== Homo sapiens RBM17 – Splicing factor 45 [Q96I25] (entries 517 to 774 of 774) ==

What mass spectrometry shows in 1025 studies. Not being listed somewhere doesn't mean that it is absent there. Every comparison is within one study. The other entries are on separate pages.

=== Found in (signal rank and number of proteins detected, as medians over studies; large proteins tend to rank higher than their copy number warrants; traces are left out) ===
• induced hepatocytes	#2600 of 5900 (1 study)
• LM3 cells	#2500 of 5300 (1 study)
• low-density neutrophils	#2000 of 3200 (1 study)
• NCI-H1568 cells	#2900 of 7200 (1 study)
• iPSC-derived astrocytes	#2800 of 6800 (4 studies, 1300 to 3200)
• podocytes	#1900 of 2900 (1 study)
• prostate cancer organoids	#2900 of 7100 (1 study)
• liver metastasis	#2900 of 7000 (1 study)
• CHLA-266 cells	#1800 of 2700 (1 study)
• LGG275 astrocytoma cells	#2500 of 5300 (1 study)
• blood neutrophils	#2200 of 4100 (3 studies, 1700 to 2900)
• adrenal gland	#2900 of 6900 (2 studies, 2100 to 3700)
• SK-N-BE(2)-C cells	#2400 of 4700 (1 study)
• HMEC-1 cells	#2000 of 3300 (1 study)
• neutrophils	#2200 of 3800 (2 studies, 1500 to 2800)
• Huh-7 Lunet cells	#1800 of 2700 (1 study)
• skin	#2600 of 5200 (3 studies, 2500 to 3400)
• endothelial cells	#2300 of 4300 (1 study)
• melanoma	#3000 of 7300 (3 studies, 2800 to 4500)
• trophectoderm stem cells	#2000 of 3000 (1 study)
• retinal pigment epithelium	#3000 of 7100 (1 study)
• iPSC-derived podocytes	#2100 of 3400 (1 study)
• transplanted colon organoids	#2500 of 4700 (1 study)
• esophagus	#2800 of 5900 (2 studies, 2500 to 3000)
• 2102Ep cells	#2000 of 3200 (1 study)
• kidney	#1900 of 2900 (1 study)
• hepatocytes	#2600 of 5200 (2 studies, 2200 to 3000)
• dermal fibroblasts	#2800 of 5800 (7 studies, 1800 to 3700)
• myotubes	#2500 of 4800 (1 study)
• valve interstitial cells	#3200 of 7600 (1 study)
• OVSAHO cells	#2600 of 5000 (1 study)
• endometrium	#2300 of 4000 (1 study)
• differentiated neurons	#2100 of 3200 (1 study)
• dermal lymphatic endothelial cells	#2500 of 4600 (1 study)
• cerebellum	#2300 of 3700 (1 study)
• Caki-2 cells	#2100 of 3300 (1 study)
• jejunal mucosa	#3000 of 6400 (1 study)
• CD8+ T cell clones	#2000 of 2800 (1 study)
• colorectal adenoma	#2700 of 5200 (2 studies, 2400 to 2900)
• bronchial epithelial cells (Homo sapiens with Severe acute respiratory syndrome-related coronavirus)	#2700 of 5400 (1 study)
• white matter	#3100 of 6900 (1 study)
• midbrain organoids	#3000 of 6300 (1 study)
• craniopharyngioma	#2700 of 5300 (1 study)
• bladder cancer cell lines	#2600 of 4900 (1 study)
• skull	#2700 of 5100 (1 study)
• RCC4 cells	#3000 of 6300 (1 study)
• iPSC-derived microglia	#3100 of 6700 (2 studies, 1700 to 4500)
• head and neck squamous cell carcinoma tumor	#3600 of 9200 (1 study)
• iPSC-derived cortical neurons	#2800 of 5500 (2 studies, 2600 to 3000)
• cortical organoids	#2700 of 4900 (4 studies, 2100 to 3700)
• monocyte-derived macrophages	#2900 of 5800 (5 studies, 1700 to 3900)
• ileum	#2300 of 3500 (1 study)
• bronchial epithelial cells	#2900 of 5500 (1 study)
• lung microvascular endothelial cells	#2600 of 4600 (1 study)
• liver	#3100 of 6000 (5 studies, 2500 to 3900)
• urothelial tumoroids	#2500 of 3800 (1 study)
• urothelial tumor cells	#2400 of 3700 (1 study)
• HEK293A cells	#2600 of 4400 (1 study)
• choroid plexus organoids	#3200 of 6300 (1 study)
• SK-HEP-1 cells	#2400 of 3600 (1 study)
• intestinal epithelial cell monolayers	#3000 of 5500 (1 study)
• AML blasts	#3100 of 5800 (2 studies, 1700 to 4400)
• GAMG cells	#3400 of 7000 (2 studies, 2800 to 3900)
• heart left ventricle	#3300 of 6800 (2 studies, 2600 to 4000)
• honeycomb cyst airway	#2400 of 3500 (1 study)
• prefrontal cortex	#3800 of 8500 (1 study)
• KURAMOCHI cells	#2900 of 5100 (1 study)
• KGN cells	#2800 of 4600 (2 studies, 2400 to 3200)
• iPSC-derived macrophages	#3500 of 7200 (2 studies, 3200 to 3800)
• bone marrow mesenchymal stromal cells	#2900 of 4800 (2 studies, 2000 to 3800)
• meibomian gland carcinoma cells	#2500 of 3800 (1 study)
• colon goblet cells	#3400 of 6800 (1 study)
• skin-derived mast cells	#2700 of 4100 (1 study)
• monocyte-derived mature dendritic cells	#2600 of 3800 (1 study)
• brain	#3300 of 6300 (1 study)
• intracellular in epithelial cells (Pseudomonas aeruginosa with Homo sapiens)	#2700 of 4200 (1 study)
• cultured adipocytes	#3300 of 6000 (1 study)
• bronchial epithelial cells (Homo sapiens with Severe acute respiratory syndrome coronavirus 2)	#3100 of 5400 (1 study)
• exocrine pancreas parenchyma	#3300 of 5900 (1 study)
• microglia	#3700 of 7200 (1 study)
• right atrium	#3200 of 5200 (2 studies, 3100 to 3200)
• oral squamous cell carcinoma	#2900 of 4600 (1 study)
• left atrium	#3200 of 5300 (1 study)
• NIH:OVCAR-3 cells	#3100 of 4900 (1 study)
• skin organoid epidermis	#3700 of 7100 (1 study)
• LX-2 cells	#3800 of 7300 (2 studies, 3800 to 3900)
• gingival fibroblasts (Homo sapiens with Human alphaherpesvirus 1)	#3200 of 5200 (1 study)
• liver spheroids	#3500 of 5900 (1 study)
• cerebral cortex	#3600 of 6100 (2 studies, 3000 to 4200)
• 2-cell embryo	#3600 of 6100 (1 study)
• intestinal organoid monolayers (Homo sapiens with microbial community)	#3700 of 6300 (1 study)
• soleus muscle	#3500 of 5800 (1 study)
• Ewing sarcoma cells	#4000 of 7300 (1 study)
• kidney tubulointerstitium	#3900 of 6800 (1 study)
• left ventricle	#3400 of 5000 (3 studies, 1400 to 4100)
• H4 cells	#3400 of 5100 (1 study)
• kidney cortex	#3900 of 6200 (1 study)
• articular chondrocytes	#4300 of 7200 (1 study)
• pancreatic stroma	#3700 of 5300 (1 study)
• anterior lens capsule	#3700 of 5500 (1 study)
• synovial fibroblasts	#4000 of 6000 (1 study)
• placenta barrier model	#4500 of 7000 (1 study)
• hippocampal graft (Homo sapiens with Mus musculus)	#4900 of 7600 (1 study)

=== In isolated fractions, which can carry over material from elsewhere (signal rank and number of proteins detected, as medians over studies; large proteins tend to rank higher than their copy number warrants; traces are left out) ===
• RPE1 cells, chromatin	#210 of 4600 (1 study)
• HEK293 cells, chromatin	#280 of 4500 (1 study)
• HEK293F cells, nucleus	#440 of 5100 (1 study)
• HAP1 cells, nucleus	#330 of 2400 (1 study)
• HCT116 cells, nucleus	#380 of 2500 (2 studies, 340 to 420)
• fibroblasts, nucleus	#630 of 6600 (1 study)
• fibroblasts, nucleus (Homo sapiens with Murine respirovirus)	#650 of 6600 (1 study)
• U2OS cells, chromatin	#480 of 3600 (2 studies, 260 to 710)
• REH cells, nucleus	#300 of 1400 (1 study)
• coronary artery endothelial cells, nucleus	#270 of 1200 (1 study)
• HEK293 cells, Sarkosyl-soluble fraction	#470 of 3300 (1 study)
• U2OS cells, nucleus	#460 of 3100 (1 study)
• Jurkat cells, nucleus	#370 of 1900 (1 study)
• KBM-7 cells, chromatin	#530 of 3200 (1 study)
• K562 cells, NP-40-soluble fraction	#720 of 5400 (1 study)
• BEAS-2B cells, nucleus	#590 of 3600 (1 study)
• HEK293 cells, nucleoplasm	#610 of 3700 (2 studies, 540 to 680)
• Huh7 cells, nucleus	#720 of 4200 (1 study)
• rhabdomyosarcoma cells, membranes	#780 of 4500 (1 study)
• HD-MB03 cells, nucleus	#560 of 2200 (1 study)
• SiHa cells, cytoplasm	#560 of 2200 (1 study)
• SU-DHL-5 cells, chromatin	#770 of 3400 (1 study)
• BLaER1 cells, chromatin	#940 of 4800 (1 study)
• MDA-MB-231 cells, nucleus	#1000 of 4600 (1 study)
• HCT116 cells, cytoplasm	#940 of 3200 (1 study)
• pancreatic cancer cell lines, culture medium	#1200 of 4100 (1 study)
• HEK293T cells, microsomes	#1500 of 6400 (1 study)
• engineered vascular tissue, ECM-enriched extract (guanidine)	#1700 of 7800 (1 study)
• IMR-90 cells, insoluble fraction	#1800 of 7300 (1 study)

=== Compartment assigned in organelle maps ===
• nucleus	U2OS cells, NCI-H1568 cells, NCI-H1975 cells, NCI-H2009 cells, NCI-H727 cells, liver, HEK293 cells, SGBS adipocytes, THP-1 cells, CFBE41o- cells

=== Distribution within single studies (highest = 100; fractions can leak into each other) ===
• autonomic ganglia cancer cell lines 100, haematopoietic and lymphoid cancer cell lines 94, bone cancer cell lines 82, endometrium cancer cell lines 81, down to thyroid cancer cells 31
• embryoid bodies 100, induced pluripotent stem cells 79, foreskin fibroblasts 57
• KG-1a cells 100, Kasumi-1 cells 98, SET-2 cells 92, KG-1 cells 92, down to HL-60 cells 32
• RPMI-7951 cells 100, A375 cells 92, SH-4 cells 73, SK-MEL-1 cells 72, down to SK-MEL-3 cells 39
• induced pluripotent stem cells 100, iPSC-derived endothelial cells 39, HUVEC 33
• HuH-6 cells 100, PH5CH hepatocytes 96, Hep3B cells 91, HepG2 cells 90, down to SNU-182 cells 48
• SW1990 cells 100, AsPC-1 cells 55, HPAC cells 52, MIA PaCa-2 cells 46, down to Panc 10.05 cells 26
• Huh-6 cells 100, PH5CH cells 96, Hep3B cells 91, HepG2 cells 90, down to SNU-182 cells 48
• GIN28 cells 100, GIN8 cells 100, GIN31 cells 90, astrocytes 46
• fractions of neural stem cells: nucleus 100, whole 45, cytosol 36

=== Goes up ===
• surgically resected breast tissue from patients with triple-negative breast cancer | triple-negative breast tumor vs matched adjacent non-tumor tissue | 2.7x (n=9)
• colon tissue from colorectal cancer patients | colorectal cancer tumor vs adjacent normal tissue | 1.8x (n=45)
• laser-microdissected epithelial cells from human fallopian tube lesions and high-grade serous carcinoma | invasive carcinoma vs FOXJ1-negative epithelium | 1.6x (n=6)
• human HEK293 cells | MVO26630 (AEP inhibitor, 24 h) vs untreated | 1.7x (n=3)
• human induced pluripotent stem cells 201B7 vs human dermal fibroblasts HDF1388 in culture | iPSC 201B7 vs parental dermal fibroblasts | 2.4x (n=3)
• human K562 cells | 10-fold excess cysteine vs complete medium (24 h) | 1.6x (n=4)
• liver tissue from patients with hepatocellular carcinoma | hepatocellular carcinoma tumor vs adjacent non-tumor tissue | 2.2x (n=124)
• human induced pluripotent stem cell-derived retinal pigment epithelium monolayers | 48 h after enzymatic dissociation vs undissociated monolayer | 1.3x (n=3)
• human SW620 colorectal cancer cells | oxaliplatin vs untreated, both with OGT knockdown | 4.1x (n=3)
• in vitro stimulated primary human T cells | chronic vs acute stimulation at day 8 | 1.8x (n=3)

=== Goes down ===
• human cerebral organoids derived from stem cells | day 70 vs day 0 of differentiation | 1.4x (n=4)
• human cerebral organoids derived from stem cells | day 120 vs day 0 of differentiation | 1.5x (n=4)
• primary human coronary artery endothelial cells cultured for 7 days | 1% O2 vs 20% O2 for 7 days | 1.5x (n=5)
• 10-week cortical organoids differentiated from human induced pluripotent stem cells vs human induced pluripotent stem cells (UCLiOO017-A-1 line) | cortical organoids (IDMA medium) vs undifferentiated iPSCs | 5.1x (n=3)
• 10-week cortical organoids differentiated from human induced pluripotent stem cells vs human induced pluripotent stem cells (UCLiOO017-A-1 line) | cortical organoids (BrainPhys medium) vs undifferentiated iPSCs | 13x (n=3)
• human neocortex-derived neuroepithelial stem cell cultures | 60 days of differentiation vs undifferentiated stem cells | 2.8x (n=3)
• human neocortex-derived neuroepithelial stem cell cultures | 90 days of differentiation vs undifferentiated stem cells | 1.8x (n=3)
• human neocortex-derived neuroepithelial stem cell cultures | 120 days of differentiation vs undifferentiated stem cells | 1.6x (n=2)
• human DU145 prostate cancer cells | menadione vs untreated | 1.5x (n=4)
• urea-soluble insoluble fraction of human HEK293 cells transfected with huntingtin exon 1 constructs | Httex1 72Q vs Httex1 16Q | 2x (n=3)
• human induced pluripotent stem cells undergoing hepatogenic differentiation | day 12 of hepatogenic differentiation vs day 0 undifferentiated | 2.6x (n=4)
• human induced pluripotent stem cells undergoing hepatogenic differentiation | day 12 of HC3X differentiation vs day 0 undifferentiated | 2.8x (n=4)
• human HT-1080 cells | PSTK knockout vs wild type, both treated with BSO | 1.6x (n=5)
• human hTERT RPE-1 retinal pigment epithelial cells | ionizing radiation-induced senescence vs proliferating cells | 1.8x (n=4)
• human imBMEP-A immortalized bone marrow erythroid progenitor cells | day 7 vs day 0 of differentiation | 1.5x (n=8)
• human hiPSC-derived Ngn2-induced neurons vs human hiPSCs | Ngn2-induced neurons (18 days) vs hiPSCs | 2.6x (n=2)
• H9 human embryonic stem cells differentiating into induced neurons by NGN2 induction | day 2 vs day 0 of neuronal differentiation | 1.3x (n=2)
• H9 human embryonic stem cells differentiating into induced neurons by NGN2 induction | day 4 vs day 0 of neuronal differentiation | 1.6x (n=2)
• H9 human embryonic stem cells differentiating into induced neurons by NGN2 induction | day 6 vs day 0 of neuronal differentiation | 1.5x (n=2)
• H9 human embryonic stem cells differentiating into induced neurons by NGN2 induction | day 8 vs day 0 of neuronal differentiation | 1.8x (n=2); this study has 2 more such comparisons
• human iPSC-derived NGN2-induced glial-free excitatory neurons (igNeurons) differentiated from iPSCs | 9 days of differentiation vs undifferentiated iPSCs | 2.5x (n=3)
• human iPSC-derived NGN2-induced glial-free excitatory neurons (igNeurons) differentiated from iPSCs | day 40 neurons vs undifferentiated iPSCs | 5.4x (n=3)
• human iPSC-derived cells carrying doxycycline-inducible NGN2, cultured feeder-free | day 7 of neuronal induction vs undifferentiated iPSCs | 2.3x (n=3)
• human iPSC-derived cells carrying doxycycline-inducible NGN2, cultured feeder-free | day 14 of neuronal induction vs undifferentiated iPSCs | 2.9x (n=3)
• human iPSC-derived cardiomyocytes | day 60 vs day 5 of maturation, cTnC D65A mutant | 2.4x (n=3)
• human iPSC-derived endothelial cells vs human induced pluripotent stem cells | iPSC-derived endothelial cells (day 21) vs undifferentiated iPSCs | 2.5x (n=3)
• human induced pluripotent stem cells differentiated into keratinocytes in culture | day 17 of differentiation vs day 0 | 1.7x (n=5)
• human KOLF2.1J iPSCs differentiated into neurons in culture | day 14 of neuronal differentiation vs undifferentiated iPSCs | 1.8x (n=5)
• human KOLF2.1J iPSCs differentiated into neurons in culture | day 21 of neuronal differentiation vs undifferentiated iPSCs | 2.1x (n=5)
• human KOLF2.1J iPSCs differentiated into neurons in culture | day 28 of neuronal differentiation vs undifferentiated iPSCs | 2.1x (n=5)
• human Ff-I01 iPSCs differentiated into hepatocyte-like cells in 2D culture | day 21 of differentiation vs day 0 iPSCs | 1.5x (n=3)
• human K029A melanoma cells | chronic BRAF-inhibitor resistant vs parental, both DMSO-treated | 1.6x (n=3)
• NP-40-soluble proteins of human K562 cells | heat shock (0 h recovery) vs mock shock | 1.3x (n=3)
• lysosomes isolated by Lyso-IP from human K562 CRISPRi cells (total lysosomal extract) | MYLIP knockdown vs non-targeting control | 1.5x (n=3)
• lysosomes isolated by Lyso-IP from human K562 CRISPRi cells (total lysosomal extract) | ATP6V1E1 knockdown vs non-targeting control | 3.8x (n=3)
• human LUHMES cells differentiated towards neurons in culture | day 15 of differentiation vs day 0, wild type | 1.7x (n=3)
• monocyte-derived myeloid cells from healthy human blood donors vs monocytes from healthy human blood donors | M2 macrophages vs monocytes | 2.2x (n=3)
• human MDA-MB-231 breast cancer cells | palbociclib (7 days) vs DMSO, in serum-containing medium | 2.1x (n=2)
• human MDA-MB-231 breast cancer cells | palbociclib (7 days) vs DMSO, serum-free medium for the last 24 h | 1.8x (n=3)
• human OV231 ovarian cancer cells | wheldone (1 µM, 24 h) vs DMSO | 1.6x (n=3)
• human OVCAR3 ovarian cancer cells | wheldone (1 µM, 24 h) vs DMSO | 1.5x (n=3)
• human PC3 prostate cancer cells vs human RWPE-1 benign prostate epithelial cells | PC3 prostate cancer cells vs benign RWPE-1 cells, both in MEM | 1.6x (n=3)
• human ReNcell neural stem cells differentiated into neurons | day 3 vs day 0 of neuronal induction, 2D culture | 1.3x (n=2)
• human ReNcell neural stem cells differentiated into neurons | day 8 vs day 0 of neuronal induction, 2D culture | 1.6x (n=2)
• human ReNcell neural stem cells differentiated into neurons | day 18 vs day 0 of neuronal induction, 2D culture | 1.9x (n=2)
• human ReNcell neural stem cells differentiated into neurons | day 8 vs day 0 of neuronal induction, 3D culture | 1.4x (n=2)
• human ReNcell neural stem cells differentiated into neurons | day 18 vs day 0 of neuronal induction, 3D culture | 1.7x (n=2)
• formalin-fixed paraffin-embedded testis biopsies from men with azoospermia | hypospermatogenesis vs obstructive azoospermia with normal spermatogenesis | 1.9x (n=9)
• formalin-fixed paraffin-embedded testis biopsies from men with azoospermia | Sertoli cell only syndrome vs obstructive azoospermia with normal spermatogenesis | 7x (n=9)
• PMA-differentiated human THP-1 macrophages vs human THP-1 cells | PMA-differentiated M0 macrophages vs undifferentiated THP-1 monocytes | 1.6x (n=3)
• human U1 promonocytic cells latently infected with HIV-1 | DON plus prostratin vs untreated | 1.3x (n=3)
• human WERI-RB1 retinoblastoma cells | etoposide-resistant WERI-ETOR vs parental WERI-RB1 | 1.8x (n=5)
• human WI-38 fibroblast cells | aging vs control | 2.3x

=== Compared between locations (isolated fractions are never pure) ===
• archival FFPE triple-negative breast cancer tissue, laser-microdissected cellular neighborhoods | immune-enriched vs tumor-enriched cellular neighborhood | 1.7x lower (n=4)
• Homo sapiens CD4+ T cells | nucleus vs cytosol, resting cells | 6x higher (n=3)
• cortical brain tissue of healthy adult humans | isolated cerebral vessels vs bulk cortical tissue | 2.8x higher (n=4)
• Homo sapiens cultured cells | nucleus vs cytoplasm in mock-infected cells | 11x higher (n=4)
• Homo sapiens | fibroblasts vs iPSCs | 1.4x lower (n=3)
• Homo sapiens | foreskin fibroblasts vs H9 embryonic stem cells | 1.3x lower (n=3)
• Homo sapiens | foreskin fibroblasts vs HS980 embryonic stem cells | 1.4x lower (n=3)
• Homo sapiens foreskin fibroblasts | nuclear vs cytoplasmic fraction, mock-infected | 7.3x higher (n=3)
• Homo sapiens HEK293F cells | nuclear fraction vs cytoplasmic fraction | 18x higher (n=4)
• Homo sapiens | HUVECs vs iPSCs | 2.9x lower (n=3)
• Homo sapiens iPSC-derived cortical neurons | neurites vs somata, wild-type ZNF804A | 3.3x lower (n=5)
• Homo sapiens | KURAMOCHI vs CAOV3 cells | 1.6x lower (n=6)
• human neural stem cells | nucleus vs whole cell input | 2.2x higher (n=4)
• human neural stem cells | nucleus vs cytosol | 2.8x higher (n=4)

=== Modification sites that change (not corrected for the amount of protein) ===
• K276 acetylation (Q96I25): human HAP1 cells | MS-275 (3 µM, 24 h) vs untreated | 1.4x lower (n=3)
• K327 acetylation (Q96I25): human HAP1 cells | HDAC3 knockout with catalytically inactive HDAC3 vs wild type | 1.9x higher (n=3)
• K332 acetylation (Q96I25): human HAP1 cells | HDAC3 knockout with catalytically inactive HDAC3 vs wild type | 1.7x higher (n=3)
• S155 phosphorylation (Q96I25): human retinal pigment epithelial cells | okadaic acid vs untreated | 1.4x lower (n=3)
• S169 phosphorylation (Q96I25): human DLD-1 cells | 10% serum (10 min) vs untreated | 1.6x higher (n=4)
• S169 phosphorylation (Q96I25): human MIA PaCa-2 cells | 10% serum (10 min) vs untreated | 1.6x higher (n=4)
• S169 phosphorylation (Q96I25): human ML-1 cells | 10% serum (10 min) vs untreated | 1.8x higher (n=4)
• S169 phosphorylation (Q96I25): human OVCAR5 ovarian cancer cells | cisplatin for 24 h vs untreated, V5 control cells | 3.4x lower (n=4)
• S169 phosphorylation (Q96I25): human OVCAR5 ovarian cancer cells | cisplatin for 24 h vs untreated, V5-CT45 cells | 4.5x lower (n=4)
• S169 phosphorylation (Q96I25): human PANC-1 pancreatic carcinoma cells | vvDD-IL2 vaccinia virus infection vs mock | 2x lower (n=4)
• S169 phosphorylation (Q96I25): human retinal pigment epithelial cells | USP7 inhibitor (2 h) vs untreated | 1.5x higher (n=3)
• S169 phosphorylation (Q96I25): human retinal pigment epithelial cells | USP7 inhibitor (4 h) vs untreated | 1.6x higher (n=2)
• S169 phosphorylation (Q96I25): human retinal pigment epithelial cells | okadaic acid vs untreated | 1.8x higher (n=3)
• S169 phosphorylation (Q96I25): human skin-derived mast cells cultured from skin | SCF (8 min) vs untreated | quantified only in SCF 8 min (n=3)
• S169 phosphorylation (Q96I25): human SW-480 colorectal adenocarcinoma cells | LB-100 (4 µM, 12 h) vs untreated | 5.6x higher (n=4)
• S169 phosphorylation (Q96I25): human U251 glioblastoma cells | 10 µM ALGERNON (72 h) vs untreated | 1.9x higher (n=4)
• S222 phosphorylation (Q96I25): human 59M ovarian cancer cells | CT45 siRNA vs control siRNA, untreated | 1.8x lower (n=4)
• S222 phosphorylation (Q96I25): washed blood platelets from healthy adult volunteers | CRP-XL (10 µg/ml, 5 min) vs resting | 1.5x lower (n=5)
• S222 phosphorylation (Q96I25): human Jurkat T cells | activation for 15 min vs unstimulated | 3.6x higher (n=3)
• S222 phosphorylation (Q96I25): human Jurkat T cells | activation for 6 h vs unstimulated | 2.8x higher (n=3)
• S222 phosphorylation (Q96I25): human Jurkat T cells | activation for 18 h vs unstimulated | 3.6x higher (n=3)
• S222 phosphorylation (Q96I25): human RPE1 epithelial cells | DYRK1B-SFB overexpression (doxycycline, 36 h) vs DYRK1B control line | 1.4x lower (n=2)
• S229 phosphorylation (Q96I25): differentiated human SGBS adipocytes at day 12 | 2 µM rosiglitazone vs solvent control | 2x lower (n=4)
• S229 phosphorylation (Q96I25): differentiated human SGBS adipocytes at day 12 vs human SGBS preadipocytes | differentiated adipocytes (solvent) vs preadipocytes | 2.3x higher (n=4)
• S266 phosphorylation (Q96I25): human BT-474 cells | 10% serum (10 min) vs untreated | 16x lower (n=4)
• S266 phosphorylation (Q96I25): human retinal pigment epithelial cells | USP7 inhibitor (4 h) vs untreated | 1.6x higher (n=2)
• S266 phosphorylation (Q96I25): human retinal pigment epithelial cells | okadaic acid vs untreated | 1.8x higher (n=3)
• S293 phosphorylation (Q96I25): human PANC-1 pancreatic carcinoma cells | vvDD-IL2 vaccinia virus infection vs mock | 2.4x higher (n=4)
• T224 phosphorylation (Q96I25): human skin-derived mast cells cultured from skin | SCF (8 min) vs untreated | quantified only in SCF 8 min (n=3)
• T224 phosphorylation (Q96I25): human skin-derived mast cells cultured from skin | SCF (30 min) vs untreated | quantified only in SCF 30 min (n=3)
• T224 phosphorylation (Q96I25): human skin-derived mast cells cultured from foreskin tissue | SCF (8 min) vs untreated | quantified only in SCF 8 min (n=3)
• T224 phosphorylation (Q96I25): human skin-derived mast cells cultured from foreskin tissue | SCF (30 min) vs untreated | quantified only in SCF 30 min (n=3)
• T71 phosphorylation (Q96I25): human BL-2 Burkitt lymphoma cells | 30 min anti-IgM stimulation vs unstimulated, both with DMSO solvent | 1.4x lower (n=2)
• T71 phosphorylation (Q96I25): human RPE1 epithelial cells | DYRK1B-SFB overexpression (doxycycline, 36 h) vs DYRK1B control line | 1.9x higher (n=2)
• T71 phosphorylation (Q96I25): human skin-derived mast cells cultured from skin | SCF (30 min) vs untreated | 1.9x lower (n=3)
• T71 phosphorylation (Q96I25): human skin-derived mast cells cultured from foreskin tissue | SCF (30 min) vs untreated | 1.9x lower (n=3)
• Y194 phosphorylation (Q96I25): human K562 chronic myeloid leukemia cells and their imatinib-resistant derivative ImR | imatinib vs untreated in K562 | 2.2x higher (n=4)
• Y214 phosphorylation (Q96I25): human K562 chronic myeloid leukemia cells and their imatinib-resistant derivative ImR | imatinib vs untreated in K562 | 1.9x higher (n=4)